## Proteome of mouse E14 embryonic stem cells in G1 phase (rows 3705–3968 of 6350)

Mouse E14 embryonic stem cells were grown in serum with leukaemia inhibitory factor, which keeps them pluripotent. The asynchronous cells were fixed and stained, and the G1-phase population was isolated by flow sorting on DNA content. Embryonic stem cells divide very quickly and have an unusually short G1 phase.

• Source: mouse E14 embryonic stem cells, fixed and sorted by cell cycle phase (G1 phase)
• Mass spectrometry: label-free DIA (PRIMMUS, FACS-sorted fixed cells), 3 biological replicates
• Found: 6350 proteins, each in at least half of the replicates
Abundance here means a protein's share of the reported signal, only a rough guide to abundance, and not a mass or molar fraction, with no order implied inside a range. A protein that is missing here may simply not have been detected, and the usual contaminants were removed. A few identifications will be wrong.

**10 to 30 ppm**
• Tyrosine-protein kinase ABL2 (Abl2)
• Short/branched chain specific acyl-CoA dehydrogenase, mitochondrial (Acadsb)
• Very long-chain specific acyl-CoA dehydrogenase, mitochondrial (Acadvl)
• Acyl-coenzyme A thioesterase 2, mitochondrial (Acot2)
• Actin-related protein 8 (Actr8)
• Double-stranded RNA-specific adenosine deaminase (Adar)
• tRNA-specific adenosine deaminase 1 (Adat1)
• ADP-ribosylhydrolase ARH3 (Adprs)
• Agrin (Agrn)
• Interferon-inducible protein AIM2 (Aim2)
• RAC-beta serine/threonine-protein kinase (Akt2)
• Delta-aminolevulinic acid dehydratase (Alad)
• Dolichyl-phosphate beta-glucosyltransferase (Alg5)
• Centrosome-associated protein ALMS1 (Alms1)
• AP-3 complex subunit sigma-1 (Ap3s1)
• AP-4 complex subunit mu-1 (Ap4m1)
• DNA-(apurinic or apyrimidinic site) endonuclease 2 (Apex2)
• Rho GTPase-activating protein 5 (Arhgap5)
• Rho guanine nucleotide exchange factor 7 (Arhgef7)
• ADP-ribosylation factor-like protein 6-interacting protein 6 (Arl6ip6)
• Aryl hydrocarbon receptor nuclear translocator (Arnt)
• Beta-arrestin-2 (Arrb2)
• Acid ceramidase (Asah1)
• Ankyrin repeat and SOCS box protein 6 (Asb6)
• ATPase family AAA domain-containing protein 2 (Atad2)
• ATPase family AAA domain-containing protein 5 (Atad5)
• Autophagy-related protein 2 homolog B (Atg2b)
• Atrophin-1 (Atn1)
• Serine/threonine-protein kinase ATR (Atr)
• Methylglutaconyl-CoA hydratase, mitochondrial (Auh)
• Beta-1,4-galactosyltransferase 6 (B4galt6)
• BRISC and BRCA1-A complex member 2 (Babam2)
• BAR/IMD domain-containing adapter protein 2 (Baiap2)
• Bridging integrator 2 (Bin2)
• Baculoviral IAP repeat-containing protein 5 (Birc5)
• Golgi-resident adenosine 3',5'-bisphosphate 3'-phosphatase (Bpnt2)
• Cell adhesion molecule 1 (Cadm1)
• Calcium/calmodulin-dependent protein kinase type II subunit gamma (Camk2g)
• Calmodulin-regulated spectrin-associated protein 3 (Camsap3)
• Calcium-regulated heat stable protein 1 (Carhsp1)
• Coiled-coil domain-containing protein 117 (Ccdc117)
• Coiled-coil domain-containing protein 174 (Ccdc174)
• Cyclin-L1 (Ccnl1)
• Cyclin-T2 (Ccnt2)
• Vacuolar fusion protein CCZ1 homolog (Ccz1)
• Cyclin-dependent kinase 17 (Cdk17)
• Cyclin-dependent kinase 6 (Cdk6)
• DNA replication factor Cdt1 (Cdt1)
• Chromatin remodeling regulator CECR2 (Cecr2)
• Cell surface hyaluronidase (Cemip2)
• Centrosomal protein of 85 kDa (Cep85)
• Chromodomain-helicase-DNA-binding protein 1-like (Chd1l)
• Chitinase domain-containing protein 1 (Chid1)
• Chromatin accessibility complex protein 1 (Chrac1)
• CLK4-associating serine/arginine rich protein (Clasrp)
• COMM domain-containing protein 4 (Commd4)
• Catechol O-methyltransferase (Comt)
• Catechol O-methyltransferase domain-containing protein 1 (Comtd1)
• 2-methoxy-6-polyprenyl-1,4-benzoquinol methylase, mitochondrial (Coq5)
• Oxygen-dependent coproporphyrinogen-III oxidase, mitochondrial (Cpox)
• Carboxypeptidase Q (Cpq)
• Cleavage and polyadenylation specificity factor subunit 4 (Cpsf4)
• Teratocarcinoma-derived growth factor (Cripto)
• Peroxisomal carnitine O-octanoyltransferase (Crot)
• Casein kinase I isoform gamma-1 (Csnk1g1)
• CST complex subunit CTC1 (Ctc1)
• Cathepsin B (Ctsb)
• CWF19-like protein 2 (Cwf19l2)
• Cytochrome P450 20A1 (Cyp20a1)
• CYFIP-related Rac1 interactor A (Cyria)
• 7-dehydrocholesterol reductase (Dhcr7)
• Dipeptidyl peptidase 4 (Dpp4)
• D-aminoacyl-tRNA deacylase 1 (Dtd1)
• Decapping and exoribonuclease protein (Dxo)
• Dual specificity tyrosine-phosphorylation-regulated kinase 1A (Dyrk1a)
• EH domain-binding protein 1-like protein 1 (Ehbp1l1)
• Elongin-A (Eloa)
• Elongator complex protein 4 (Elp4)
• ER membrane protein complex subunit 3 (Emc3)
• ER membrane protein complex subunit 4 (Emc4)
• Epiplakin (Eppk1)
• Extended synaptotagmin-2 (Esyt2)
• ETS translocation variant 5 (Etv5)
• Exocyst complex component 1 (Exoc1)
• Exocyst complex component 2 (Exoc2)
• Exocyst complex component 5 (Exoc5)
• Fatty acid-binding protein 5 (Fabp5)
• Protein FAM222B (Fam222b)
• F-box only protein 38 (Fbxo38)
• F-box/WD repeat-containing protein 8 (Fbxw8)
• Filamin-C (Flnc)
• UAP56-interacting factor (Fyttd1)
• GA-binding protein subunit beta-2 (Gabpb2)
• Galactose mutarotase (Galm)
• Polypeptide N-acetylgalactosaminyltransferase 1 (Galnt1)
• Galactose-1-phosphate uridylyltransferase (Galt)
• Homeobox protein GBX-2 (Gbx2)
• Guided entry of tail-anchored proteins factor 1 (Get1)
• Growth hormone-inducible transmembrane protein (Ghitm)
• DNA replication complex GINS protein PSF3 (Gins3)
• Glomulin (Glmn)
• Golgin subfamily A member 2 (Golga2)
• Golgi phosphoprotein 3 (Golph3)
• GPN-loop GTPase 1 (Gpn1)
• Retinoic acid-induced protein 3 (Gprc5a)
• Growth factor receptor-bound protein 7 (Grb7)
• Histone H2B type 3-B (H2bc26/H2bu2)
• HAUS augmin-like complex subunit 3 (Haus3)
• HEAT repeat-containing protein 6 (Heatr6)
• Probable helicase with zinc finger domain (Helz)
• Holliday junction recognition protein (Hjurp)
• Hyaluronan mediated motility receptor (Hmmr)
• GTPase HRas (Hras)
• Heat shock-related 70 kDa protein 2 (Hspa2)
• Iron-sulfur cluster assembly factor IBA57, mitochondrial (Iba57)
• 2-hydroxyacyl-CoA lyase 2 (Ilvbl)
• Inosine-5'-monophosphate dehydrogenase 1 (Impdh1)
• Phosphatidylinositol 3,4,5-trisphosphate 5-phosphatase 2 (Inppl1)
• E3 ubiquitin-protein ligase Itchy (Itch)
• Inositol 1,4,5-trisphosphate-gated calcium channel ITPR3 (Itpr3)
• KN motif and ankyrin repeat domain-containing protein 2 (Kank2)
• Histone acetyltransferase KAT6A (Kat6a)
• Kelch-like ECH-associated protein 1 (Keap1)
• KH domain-containing, RNA-binding, signal transduction-associated protein 3 (Khdrbs3)
• Krueppel-like factor 2 (Klf2)
• Kelch-like protein 9 (Klhl9)
• L-2-hydroxyglutarate dehydrogenase, mitochondrial (L2hgdh)
• Lipoyl synthase, mitochondrial (Lias)
• Lon protease homolog 2, peroxisomal (Lonp2)
• Protein LZIC (Lzic)
• Dolichyl-diphosphooligosaccharide--protein glycosyltransferase subunit MAGT1 (Magt1)
• Dual specificity mitogen-activated protein kinase kinase 4 (Map2k4)
• Methyl-CpG-binding protein 2 (Mecp2)
• Mediator of RNA polymerase II transcription subunit 10 (Med10)
• Mediator of RNA polymerase II transcription subunit 24 (Med24)
• Mediator of RNA polymerase II transcription subunit 28 (Med28)
• Mediator of RNA polymerase II transcription subunit 6 (Med6)
• Mediator of RNA polymerase II transcription subunit 8 (Med8)
• eEF1A lysine and N-terminal methyltransferase (Mettl13)
• Midnolin (Midn)
• Mis18-binding protein 1 (Mis18bp1)
• Large ribosomal subunit protein mL53 (Mrpl53)
• Male-specific lethal 1 homolog (Msl1)
• Myotubularin-related protein 9 (Mtmr9)
• Mitotic-spindle organizing protein 2 (Mzt2)
• NAD kinase (Nadk)
• Nuclear distribution protein nudE homolog 1 (Nde1)
• NADH dehydrogenase [ubiquinone] 1 alpha subcomplex assembly factor 4 (Ndufaf4)
• Nuclear transcription factor Y subunit alpha (Nfya)
• Deaminated glutathione amidase (Nit1)
• Nitric oxide-associated protein 1 (Noa1)
• Nuclear exosome regulator NRDE2 (Nrde2)
• Bis(5'-nucleosyl)-tetraphosphatase [asymmetrical] (Nudt2)
• ADP-ribose pyrophosphatase, mitochondrial (Nudt9)
• Kinetochore protein Nuf2 (Nuf2)
• Nucleoredoxin (Nxn)
• Protein mono-ADP-ribosyltransferase PARP12 (Parp12)
• PAS domain-containing serine/threonine-protein kinase (Pask)
• Protein disulfide-isomerase A5 (Pdia5)
• Peroxisomal biogenesis factor 19 (Pex19)
• Peroxisomal targeting signal 1 receptor (Pex5)
• Peroxisomal ATPase PEX6 (Pex6)
• Phosphoglucomutase-1 (Pgm1)
• Phosphatase and actin regulator 4 (Phactr4)
• Phosphatidylinositol 4-kinase alpha (Pi4ka)
• Pirin (Pir)
• Cytoplasmic phosphatidylinositol transfer protein 1 (Pitpnc1)
• Podocalyxin (Podxl)
• GDP-fucose protein O-fucosyltransferase 2 (Pofut2)
• DNA polymerase beta (Polb)
• DNA-directed RNA polymerase III subunit RPC2 (Polr3b)
• Peptidyl-prolyl cis-trans isomerase F, mitochondrial (Ppif)
• Protein phosphatase methylesterase 1 (Ppme1)
• Serine/threonine-protein phosphatase 4 regulatory subunit 3B (Ppp4r3b)
• Prolyl endopeptidase-like (Prepl)
• Tyrosine-protein phosphatase non-receptor type 11 (Ptpn11)
• PX domain-containing protein kinase-like protein (Pxk)
• Pyrroline-5-carboxylate reductase 1, mitochondrial (Pycr1)
• Uncharacterized protein C1orf198 homolog (Q8C3W1)
• Uncharacterized protein CXorf38 homolog (Q8C5K5)
• UPF0235 protein C15orf40 homolog (Q9CRC3)
• Rab3 GTPase-activating protein catalytic subunit (Rab3gap1)
• Ras-related protein Rab-5B (Rab5b)
• E3 ubiquitin-protein ligase RAD18 (Rad18)
• RNA guanine-N7 methyltransferase activating subunit (Ramac)
• Ran-binding protein 17 (Ranbp17)
• Retinoic acid receptor gamma (Rarg)
• RNA-binding protein 4 (Rbm4)
• RNA-binding protein 45 (Rbm45)
• RNA-binding motif protein, X-linked 2 (Rbmx2)
• Reticulocalbin-2 (Rcn2)
• Reticulophagy regulator 3 (Retreg3)
• E3 ubiquitin-protein ligase Rnf220 (Rnf220)
• mRNA-capping enzyme (Rngtt)
• Putative RNA polymerase II subunit B1 CTD phosphatase Rpap2 (Rpap2)
• Ribonuclease P protein subunit p14 (Rpp14)
• Ribosomal protein S6 kinase beta-1 (Rps6kb1)
• Pseudouridylate synthase RPUSD4, mitochondrial (Rpusd4)
• Ras-related GTP-binding protein C (Rragc)
• Sodium channel modifier 1 (Scnm1)
• Stromal cell-derived factor 2 (Sdf2)
• Succinate dehydrogenase assembly factor 2, mitochondrial (Sdhaf2)
• Sestrin-2 (Sesn2)
• Endophilin-B2 (Sh3glb2)
• Leucine-rich repeat protein SHOC-2 (Shoc2)
• Thiamine transporter 1 (Slc19a2)
• Mitochondrial dicarboxylate carrier (Slc25a10)
• Zinc transporter 7 (Slc30a7)
• Zinc transporter ZIP10 (Slc39a10)
• Sodium- and chloride-dependent taurine transporter (Slc6a6)
• Structural maintenance of chromosomes protein 6 (Smc6)
• Serine/threonine-protein kinase SMG1 (Smg1)
• Nonsense-mediated mRNA decay factor SMG8 (Smg8)
• Sphingomyelin phosphodiesterase 2 (Smpd2)
• Smoothelin (Smtn)
• Smoothelin-like protein 2 (Smtnl2)
• Smad nuclear-interacting protein 1 (Snip1)
• Sphingosine kinase 2 (Sphk2)
• Spindle and centriole-associated protein 1 (Spice1)
• Sulfide:quinone oxidoreductase, mitochondrial (Sqor)
• Striatin (Strn)
• Syntaxin-5 (Stx5)
• STAGA complex 65 subunit gamma (Supt7l)
• Synaptojanin-2-binding protein (Synj2bp)
• Transforming acidic coiled-coil-containing protein 2 (Tacc2)
• T-box transcription factor TBX3 (Tbx3)
• Tyrosyl-DNA phosphodiesterase 1 (Tdp1)
• Tyrosyl-DNA phosphodiesterase 2 (Tdp2)
• Transcription elongation factor, mitochondrial (Tefm)
• Transcription factor EB (Tfeb)
• Homeobox protein TGIF1 (Tgif1)
• Mitochondrial import inner membrane translocase subunit Tim22 (Timm22)
• Mitochondrial import inner membrane translocase subunit Tim29 (Timm29)
• Complex I assembly factor TIMMDC1, mitochondrial (Timmdc1)
• Transducin-like enhancer protein 4 (Tle4)
• Transmembrane emp24 domain-containing protein 4 (Tmed4)
• Transmembrane protein 201 (Tmem201)
• Tonsoku-like protein (Tonsl)
• E3 ubiquitin-protein ligase Topors (Topors)
• Thiopurine S-methyltransferase (Tpmt)
• E3 ubiquitin-protein ligase TRIM9 (Trim9)
• Pseudouridylate synthase TRUB1 (Trub1)
• Tetratricopeptide repeat protein 5 (Ttc5)
• Tubulin alpha chain-like 3 (Tubal3)
• Gamma-tubulin complex component 4 (Tubgcp4)
• S-adenosyl-L-methionine-dependent tRNA 4-demethylwyosine synthase TYW1 (Tyw1)
• Ubiquitin-conjugating enzyme E2 G1 (Ube2g1)
• Ubiquitin-conjugating enzyme E2 J1 (Ube2j1)
• E3 ubiquitin-protein ligase UBR1 (Ubr1)
• Serine/threonine-protein kinase ULK1 (Ulk1)
• Valine--tRNA ligase, mitochondrial (Vars2)
• Vitamin K epoxide reductase complex subunit 1-like protein 1 (Vkorc1l1)
• Vacuolar protein sorting-associated protein 41 homolog (Vps41)
• Serine/threonine-protein kinase VRK3 (Vrk3)
• NEDD4-like E3 ubiquitin-protein ligase WWP2 (Wwp2)
• Exportin-6 (Xpo6)
• Tyrosine-protein kinase ZAP-70 (Zap70)
• Zinc finger C2HC domain-containing protein 1A (Zc2hc1a)
• AN1-type zinc finger protein 6 (Zfand6)
• mRNA decay activator protein ZFP36L1 (Zfp36l1)
• Zinc finger FYVE domain-containing protein 1 (Zfyve1)
• Zinc finger MYM-type protein 3 (Zmym3)
• Zinc finger protein 385A (Znf385a)
• Zinc finger protein 609 (Znf609)